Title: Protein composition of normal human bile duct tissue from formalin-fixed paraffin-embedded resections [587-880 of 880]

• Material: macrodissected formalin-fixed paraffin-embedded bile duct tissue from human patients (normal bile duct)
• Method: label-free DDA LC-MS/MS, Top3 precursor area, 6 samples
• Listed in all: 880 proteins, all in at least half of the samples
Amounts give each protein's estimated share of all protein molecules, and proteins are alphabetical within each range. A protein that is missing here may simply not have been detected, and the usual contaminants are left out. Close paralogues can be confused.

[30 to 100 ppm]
gene,name
ABHD14B,Putative protein-lysine deacylase ABHD14B
ACP1,Low molecular weight phosphotyrosine protein phosphatase
ADD1,Alpha-adducin
ADH5,Alcohol dehydrogenase class-3
AHCYL2,Adenosylhomocysteinase 3
AK3,"GTP:AMP phosphotransferase AK3, mitochondrial"
AKR7A3,Aldo-keto reductase family 7 member A3
ALDH3A1,"Aldehyde dehydrogenase, dimeric NADP-preferring"
ALDH3A2,Aldehyde dehydrogenase family 3 member A2
APEX1,DNA repair nuclease/redox regulator APEX1
APOB,Apolipoprotein B-100
ARL6IP5,PRA1 family protein 3
ARPC1B,Actin-related protein 2/3 complex subunit 1B
ARPC2,Actin-related protein 2/3 complex subunit 2
B2M,Beta-2-microglobulin
BLVRB,Flavin reductase (NADPH)
BST1,ADP-ribosyl cyclase/cyclic ADP-ribose hydrolase 2
CAPS,Calcyphosin
CAPZB,F-actin-capping protein subunit beta
CBX3,Chromobox protein homolog 3
CCT3,T-complex protein 1 subunit gamma
CCT5,T-complex protein 1 subunit epsilon
CCT7,T-complex protein 1 subunit eta
CD5L,CD5 antigen-like
CFHR1,Complement factor H-related protein 1
CNPY2,Protein canopy homolog 2
COL12A1,Collagen alpha-1(XII) chain
CORO1B,Coronin-1B
COX6B1,Cytochrome c oxidase subunit 6B1
CPNE3,Copine-3
CSRP2,Cysteine and glycine-rich protein 2
DBNL,Drebrin-like protein
DDOST,Dolichyl-diphosphooligosaccharide--protein glycosyltransferase 48 kDa subunit
DDX1,ATP-dependent RNA helicase DDX1
DDX39A,ATP-dependent RNA helicase DDX39A
DEK,Protein DEK
DNM2,Dynamin-2
DYNC1H1,Cytoplasmic dynein 1 heavy chain 1
EFHD2,EF-hand domain-containing protein D2
EIF4A3,Eukaryotic initiation factor 4A-III
EIF4H,Eukaryotic translation initiation factor 4H
ENSA,Alpha-endosulfine
EPHX1,Epoxide hydrolase 1
FBP1,"Fructose-1,6-bisphosphatase 1"
FKBP3,Peptidyl-prolyl cis-trans isomerase FKBP3
G6PD,Glucose-6-phosphate 1-dehydrogenase
GCA,Grancalcin
GFUS,GDP-L-fucose synthase
GGT5,Glutathione hydrolase 5 proenzyme
GLOD4,Glyoxalase domain-containing protein 4
GOT2,"Aspartate aminotransferase, mitochondrial"
GRB2,Growth factor receptor-bound protein 2
GSTA1,Glutathione S-transferase A1
HRG,Histidine-rich glycoprotein
HYOU1,Hypoxia up-regulated protein 1
ILF2,Interleukin enhancer-binding factor 2
ITIH1,Inter-alpha-trypsin inhibitor heavy chain H1
JPT1,Jupiter microtubule associated homolog 1
JPT2,Jupiter microtubule associated homolog 2
KCTD12,BTB/POZ domain-containing protein KCTD12
LAMA5,Laminin subunit alpha-5
LCN2,Neutrophil gelatinase-associated lipocalin
LMAN1,Protein ERGIC-53
LMAN2,Vesicular integral-membrane protein VIP36
LPA,Apolipoprotein(a)
LPP,Lipoma-preferred partner
LSP1,Lymphocyte-specific protein 1
LTA4H,Leukotriene A-4 hydrolase
MAT2A,S-adenosylmethionine synthase isoform type-2
MTDH,Protein LYRIC
MYO1C,Unconventional myosin-Ic
NANS,N-acetylneuraminate-9-phosphate synthase
NES,Nestin
NSFL1C,NSFL1 cofactor p47
NUMA1,Nuclear mitotic apparatus protein 1
PABPC1,Polyadenylate-binding protein 1
PARP1,Poly [ADP-ribose] polymerase 1
PDAP1,28 kDa heat- and acid-stable phosphoprotein
PDCD6,Programmed cell death protein 6
PDCD6IP,Programmed cell death 6-interacting protein
PDHA1,"Pyruvate dehydrogenase E1 component subunit alpha, somatic form, mitochondrial"
PDLIM5,PDZ and LIM domain protein 5
PFKL,"ATP-dependent 6-phosphofructokinase, liver type"
PGLS,6-phosphogluconolactonase
PGM1,Phosphoglucomutase-1
PGRMC1,Membrane-associated progesterone receptor component 1
PGRMC2,Membrane-associated progesterone receptor component 2
PHB2,Prohibitin-2
PHGDH,D-3-phosphoglycerate dehydrogenase
PIGR,Polymeric immunoglobulin receptor
PLS3,Plastin-3
POSTN,Periostin
PRKDC,DNA-dependent protein kinase catalytic subunit
PSMB1,Proteasome subunit beta type-1
PSMB8,Proteasome subunit beta type-8
PSME2,Proteasome activator complex subunit 2
PSPC1,Paraspeckle component 1
RAB5C,Ras-related protein Rab-5C
RAB7A,Ras-related protein Rab-7a
RANBP1,Ran-specific GTPase-activating protein
RBM14,RNA-binding protein 14
RBM3,RNA-binding protein 3
RCN3,Reticulocalbin-3
RHOA,Transforming protein RhoA
RPS10,Small ribosomal subunit protein eS10
RSU1,Ras suppressor protein 1
RTCB,RNA-splicing ligase RtcB homolog
S100A10,Protein S100-A10
S100A13,Protein S100-A13
SAFB,Scaffold attachment factor B1
SEPTIN6,Septin-6
SERPIND1,Heparin cofactor 2
SERPINF1,Pigment epithelium-derived factor
SH3BGRL3,SH3 domain-binding glutamic acid-rich-like protein 3
SLC25A6,ADP/ATP translocase 3
SNRPA1,U2 small nuclear ribonucleoprotein A'
SNRPB,Small nuclear ribonucleoprotein-associated proteins B and B'
SNRPN,Small nuclear ribonucleoprotein-associated protein N
STMN1,Stathmin
TBCA,Tubulin-specific chaperone A
THRAP3,Thyroid hormone receptor-associated protein 3
TMT1A,Thiol S-methyltransferase TMT1A
TRIM28,Transcription intermediary factor 1-beta
UBE2L3,Ubiquitin-conjugating enzyme E2 L3
UCHL1,Ubiquitin carboxyl-terminal hydrolase isozyme L1
UGDH,UDP-glucose 6-dehydrogenase
VDAC2,Non-selective voltage-gated ion channel VDAC2

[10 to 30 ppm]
gene,description
AARS1,"Alanine--tRNA ligase, cytoplasmic"
ACADM,"Medium-chain specific acyl-CoA dehydrogenase, mitochondrial"
ACADVL,"Very long-chain specific acyl-CoA dehydrogenase, mitochondrial"
ACIN1,Apoptotic chromatin condensation inducer in the nucleus
ACO1,Cytoplasmic aconitate hydratase
ACTR2,Actin-related protein 2
ADD3,Gamma-adducin
AKR7A2,Aflatoxin B1 aldehyde reductase member 2
ALAD,Delta-aminolevulinic acid dehydratase
ANP32B,Acidic leucine-rich nuclear phosphoprotein 32 family member B
ANXA7,Annexin A7
AP2B1,AP-2 complex subunit beta
AP2M1,AP-2 complex subunit mu
ARHGAP1,Rho GTPase-activating protein 1
ATIC,Bifunctional purine biosynthesis protein ATIC
ATP2A2,Sarcoplasmic/endoplasmic reticulum calcium ATPase 2
ATP5F1C,"ATP synthase F(1) complex subunit gamma, mitochondrial"
ATP5PD,"ATP synthase peripheral stalk subunit d, mitochondrial"
BDH2,Dehydrogenase/reductase SDR family member 6
C11orf54,Ester hydrolase C11orf54
C1QBP,"Complement component 1 Q subcomponent-binding protein, mitochondrial"
C1S,Complement C1s subcomponent
C8G,Complement component C8 gamma chain
CAND1,Cullin-associated NEDD8-dissociated protein 1
CAVIN2,Caveolae-associated protein 2
CCAR2,Cell cycle and apoptosis regulator protein 2
CCS,Copper chaperone for superoxide dismutase
CD44,CD44 antigen
CDC37,Hsp90 co-chaperone Cdc37
CLEC3B,Tetranectin
CNN3,Calponin-3
COPA,Coatomer subunit alpha
COPB1,Coatomer subunit beta
COPB2,Coatomer subunit beta'
COX4I1,"Cytochrome c oxidase subunit 4 isoform 1, mitochondrial"
CRK,Adapter molecule crk
CTNND1,Catenin delta-1
CYCS,Cytochrome c
DAZAP1,DAZ-associated protein 1
DDB1,DNA damage-binding protein 1
DECR1,"2,4-dienoyl-CoA reductase [(3E)-enoyl-CoA-producing], mitochondrial"
DHX15,ATP-dependent RNA helicase DHX15
DNM1,Dynamin-1
DNM3,Dynamin-3
DNPEP,Aspartyl aminopeptidase
DSP,Desmoplakin
ECH1,"Delta(3,5)-Delta(2,4)-dienoyl-CoA isomerase, mitochondrial"
EHD4,EH domain-containing protein 4
EIF2S1,Eukaryotic translation initiation factor 2 subunit 1
ELN,Elastin
EPRS1,Bifunctional glutamate/proline--tRNA ligase
ERLIN2,Erlin-2
ERP29,Endoplasmic reticulum resident protein 29
ESD,S-formylglutathione hydrolase
ETFA,"Electron transfer flavoprotein subunit alpha, mitochondrial"
ETHE1,"Persulfide dioxygenase ETHE1, mitochondrial"
FAM98B,Protein FAM98B
FLOT1,Flotillin-1
FMOD,Fibromodulin
FSCN1,Fascin
GALM,Galactose mutarotase
GFPT1,Glutamine--fructose-6-phosphate aminotransferase [isomerizing] 1
GPX1,Glutathione peroxidase 1
GRHPR,Glyoxylate reductase/hydroxypyruvate reductase
GSTM1,Glutathione S-transferase Mu 1
GSTM3,Glutathione S-transferase Mu 3
HADHA,"Trifunctional enzyme subunit alpha, mitochondrial"
HDGFL3,Hepatoma-derived growth factor-related protein 3
HEXB,Beta-hexosaminidase subunit beta
HLA-DRA,"HLA class II histocompatibility antigen, DR alpha chain"
HNRNPUL1,Heterogeneous nuclear ribonucleoprotein U-like protein 1
HSPA4,Heat shock 70 kDa protein 4
ITGB2,Integrin beta-2
KHDRBS1,"KH domain-containing, RNA-binding, signal transduction-associated protein 1"
KPNB1,Importin subunit beta-1
LAD1,Ladinin-1
LGALS3BP,Galectin-3-binding protein
LIN7A,Protein lin-7 homolog A
LIN7C,Protein lin-7 homolog C
LRP1,Prolow-density lipoprotein receptor-related protein 1
MAOA,Amine oxidase [flavin-containing] A
MAOB,Amine oxidase [flavin-containing] B
MAPK3,Mitogen-activated protein kinase 3
MAPRE1,Microtubule-associated protein RP/EB family member 1
MTHFD1,"C-1-tetrahydrofolate synthase, cytoplasmic"
NAGK,N-acetyl-D-glucosamine kinase
NAPA,Alpha-soluble NSF attachment protein
NARS1,"Asparagine--tRNA ligase, cytoplasmic"
NIBAN2,Protein Niban 2
NID1,Nidogen-1
NPEPPS,Puromycin-sensitive aminopeptidase
NSF,Vesicle-fusing ATPase
OTUB1,Ubiquitin thioesterase OTUB1
PAFAH1B2,Platelet-activating factor acetylhydrolase IB subunit alpha2
PCNP,PEST proteolytic signal-containing nuclear protein
PDLIM4,PDZ and LIM domain protein 4
PDLIM7,PDZ and LIM domain protein 7
PNN,Pinin
PODN,Podocan
PPL,Periplakin
PPP1CA,Serine/threonine-protein phosphatase PP1-alpha catalytic subunit
PPP2R1A,Serine/threonine-protein phosphatase 2A 65 kDa regulatory subunit A alpha isoform
PRKAR2A,cAMP-dependent protein kinase type II-alpha regulatory subunit
PSMA6,Proteasome subunit alpha type-6
PSMC2,26S proteasome regulatory subunit 7
PTGIS,Prostacyclin synthase
RAB5A,Ras-related protein Rab-5A
RAB5B,Ras-related protein Rab-5B
RBBP4,Histone-binding protein RBBP4
RBM39,RNA-binding protein 39
RCC2,Protein RCC2
RNPEP,Aminopeptidase B
RPN2,Dolichyl-diphosphooligosaccharide--protein glycosyltransferase subunit 2
RUVBL1,RuvB-like 1
RUVBL2,RuvB-like 2
SEC13,Protein SEC13 homolog
SEC31A,Protein transport protein Sec31A
SERPINB9,Serpin B9
SF1,Splicing factor 1
SF3A1,Splicing factor 3A subunit 1
SF3B1,Splicing factor 3B subunit 1
SF3B3,Splicing factor 3B subunit 3
SNU13,NHP2-like protein 1
SPTB,"Spectrin beta chain, erythrocytic"
SRRT,Serrate RNA effector molecule homolog
SRSF10,Serine/arginine-rich splicing factor 10
SSR1,Translocon-associated protein subunit alpha
STT3A,Dolichyl-diphosphooligosaccharide--protein glycosyltransferase subunit STT3A
TCP1,T-complex protein 1 subunit alpha
THBS1,Thrombospondin-1
THYN1,Thymocyte nuclear protein 1
TMOD3,Tropomodulin-3
TNS1,Tensin-1
TPD52L2,Tumor protein D54
TPP1,Tripeptidyl-peptidase 1
U2AF2,Splicing factor U2AF 65 kDa subunit
UGP2,UTP--glucose-1-phosphate uridylyltransferase
UQCRC1,"Cytochrome b-c1 complex subunit 1, mitochondrial"
UQCRC2,"Cytochrome b-c1 complex subunit 2, mitochondrial"
USP5,Ubiquitin carboxyl-terminal hydrolase 5
VAPA,Vesicle-associated membrane protein-associated protein A
VASP,Vasodilator-stimulated phosphoprotein
VPS35,Vacuolar protein sorting-associated protein 35
VWF,von Willebrand factor
WASF2,Actin-binding protein WASF2

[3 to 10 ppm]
symbol,description
AGRN,Agrin
ARCN1,Coatomer subunit delta
CORO1C,Coronin-1C
CPNE1,Copine-1
DCTN1,Dynactin subunit 1
DDT,D-dopachrome decarboxylase
DDX3X,ATP-dependent RNA helicase DDX3X
DNPH1,5-hydroxymethyl-dUMP N-hydrolase
FERMT3,Fermitin family homolog 3
HDLBP,Vigilin
ITGAM,Integrin alpha-M
LAMB1,Laminin subunit beta-1
NID2,Nidogen-2
PGLYRP2,N-acetylmuramoyl-L-alanine amidase
PON1,Serum paraoxonase/arylesterase 1
PPP1CB,Serine/threonine-protein phosphatase PP1-beta catalytic subunit
PSMA2,Proteasome subunit alpha type-2
SNRPD2,Small nuclear ribonucleoprotein Sm D2
SORBS1,Sorbin and SH3 domain-containing protein 1
SUMF2,Inactive C-alpha-formylglycine-generating enzyme 2
UGGT1,UDP-glucose:glycoprotein glucosyltransferase 1
WARS1,"Tryptophan--tRNA ligase, cytoplasmic"